# Fra10ac1, Protein FRA10AC1 homolog in Mus musculus

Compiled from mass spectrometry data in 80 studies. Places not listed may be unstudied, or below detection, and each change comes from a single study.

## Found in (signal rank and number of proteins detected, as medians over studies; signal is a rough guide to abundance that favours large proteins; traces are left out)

- ovary  rank 2700 of 7900 (1 study)
- spermatocytes  rank 2900 of 7000 (1 study)
- lung adenocarcinoma cells  rank 2800 of 5500 (1 study)
- IMG microglial cells  rank 3300 of 7700 (2 studies, 2600 to 4000)
- MH22a cells  rank 3100 of 6300 (1 study)
- spermatogonia  rank 3300 of 7300 (1 study)
- round spermatids  rank 3300 of 7000 (1 study)
- kidney  rank 3700 of 8700 (2 studies, 1600 to 5800)
- testis  rank 3800 of 8600 (3 studies, 3100 to 6200)
- mIMCD3 cells  rank 3100 of 5400 (1 study)
- spleen  rank 3700 of 7600 (2 studies, 3300 to 4100)
- retina  rank 3300 of 6100 (3 studies, 2300 to 4800)
- lung fibroblasts  rank 3600 of 7100 (1 study)
- LLC cells  rank 3200 of 5500 (1 study)
- subcutaneous white adipose tissue  rank 3700 of 6900 (2 studies, 3200 to 4100)
- forebrain excitatory neurons  rank 3100 of 4700 (1 study)
- cortical neurons  rank 4200 of 8600 (1 study)
- activated CD4+ T cells  rank 3100 of 4600 (2 studies, 2800 to 3400)
- tenocytes  rank 3600 of 6200 (1 study)
- spinal cord stem cell cultures  rank 3400 of 4900 (1 study)
- microglia  rank 4100 of 7200 (4 studies, 3700 to 4400)
- podocytes  rank 4200 of 7400 (1 study)
- T cells  rank 4300 of 7400 (1 study)
- CD4+ T cells  rank 4300 of 7400 (2 studies, 3700 to 4900)
- embryonic stem cells  rank 4300 of 7200 (2 studies, 4000 to 4600)
- Th2 cells  rank 4300 of 7200 (1 study)
- MIN6 cells  rank 4600 of 8300 (1 study)
- BV-2 cells  rank 4300 of 7100 (2 studies, 4100 to 4500)
- B16-F10 cells  rank 4400 of 7400 (1 study)
- bone marrow-derived macrophages  rank 4600 of 7800 (1 study)
- B cells  rank 4300 of 6800 (2 studies, 4100 to 4500)
- anterior presomitic mesoderm  rank 4600 of 7500 (1 study)
- muscle stem cells  rank 4400 of 6900 (1 study)
- hematopoietic progenitor cells  rank 4300 of 6600 (1 study)
- blood myeloid cells  rank 4200 of 6000 (1 study)
- skeletal muscle  rank 4400 of 6600 (2 studies, 3100 to 5700)
- pancreatic islets  rank 5000 of 8500 (2 studies, 4900 to 5100)
- Hepa 1-6 cells  rank 4800 of 7800 (1 study)
- somites  rank 4800 of 7500 (1 study)
- cerebral cortex  rank 4600 of 6800 (1 study)
- CD8+ T cells  rank 4600 of 6800 (2 studies, 4500 to 4600)
- bone marrow inflammatory monocytes  rank 4600 of 6700 (1 study)
- posterior presomitic mesoderm  rank 4800 of 7400 (1 study)
- activated B cells  rank 5000 of 7800 (2 studies, 4700 to 5300)
- blood progenitor cells  rank 5200 of 8300 (1 study)
- liver  rank 5000 of 7700 (4 studies, 4100 to 6000)
- spinal cord macrophages  rank 5300 of 8400 (1 study)
- pluripotent stem cells  rank 4800 of 7000 (1 study)
- hepatoma cells  rank 5400 of 8600 (1 study)
- fibroblasts  rank 5200 of 7900 (1 study)
- embryonic fibroblasts  rank 5300 of 7700 (3 studies, 4400 to 5900)
- primary neurons  rank 6400 of 9200 (1 study)
- glomeruli  rank 6600 of 9700 (1 study)

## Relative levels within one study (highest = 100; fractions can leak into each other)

- microglia 100, BV-2 cells 63, cultured microglia 9

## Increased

- mouse E14Tg2a embryonic stem cells; epiblast-like stem cells (72 h) vs 2iL ground state: quantified only in EpiLSC (n=3)

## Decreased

- primary B cells from mouse lymph nodes; activated vs naive: 4.2× (n=3)
- CD8+ T cells from wild-type mice; CD3/CD28 stimulation for 48 h vs not stimulated, Foxk1 knockout: 1.7× (n=4)
- mouse embryonic fibroblasts and early iPSC colonies during reprogramming with Yamanaka factors; CYLD-deficient vs wild-type, day 3 of reprogramming: 2.6× (n=3)
- mouse embryonic fibroblasts and early iPSC colonies during reprogramming with Yamanaka factors; CYLD-deficient vs wild-type, day 4 of reprogramming: 2× (n=3)
- mouse embryonic stem cell-derived gastruloids; 72 h vs 0 h: quantified only in 0 h (n=3)
- mouse embryonic stem cell-derived gastruloids; 120 h vs 0 h: 1.7× (n=3)
- mouse oocytes and preimplantation embryos; late 1-cell embryo vs MII oocyte: quantified only in MII oocyte (n=3)
- liver of mice fed a choline-deficient, L-amino acid-defined, high-fat diet; CGI-58 ASO vs control ASO, both on CDAHFD: 1.5× (n=6)
- oocytes isolated from mouse ovaries; postnatal day 5 vs day 2: 5.2× (n=6)
- testes of postnatal day 14 mice; Stra8-Cre Rnu11 (U11 snRNA) knockout vs control: 1.5× (n=3)

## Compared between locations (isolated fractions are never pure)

- Mus musculus membranes; lung vs liver: 4.7× lower (n=3)

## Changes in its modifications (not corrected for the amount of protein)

- S243 phosphorylation (Q8BP78): mouse Ba/F3 cells expressing FLT3-ITD with the insertion in the juxtamembrane domain; quizartinib (24 h) vs untreated: 1.6× lower (n=4)
- S243 phosphorylation (Q8BP78): hippocampus of adult male C57BL/6N mice; pilocarpine-induced status epilepticus vs mock treatment, both 24 h after, diazepam given to both: 1.3× lower (n=4)
- S248 phosphorylation (Q8BP78): mouse Ba/F3 pro-B cells expressing JAK2 V617F; Ybx1 shRNA knockdown vs non-targeting shRNA: 3.4× higher (n=4)
- S250 phosphorylation (Q8BP78): liver of mice; long-acting glucagon analogue vs vehicle, chow diet: 1.6× lower (n=4)
- S250 phosphorylation (Q8BP78): mouse NMuMG mammary epithelial cells stably expressing the indicated construct; Fgfr2 lacking exon 18 overexpression vs GFP: 1.6× lower (n=4)
- Y7 and/or S12 phosphorylation (Q8BP78): embryonic hearts of E13.5 mice; Dp1Tyb (three Dyrk1a copies) vs Dp1Tyb with Dyrk1a reduced to two copies: 1.6× lower (n=5)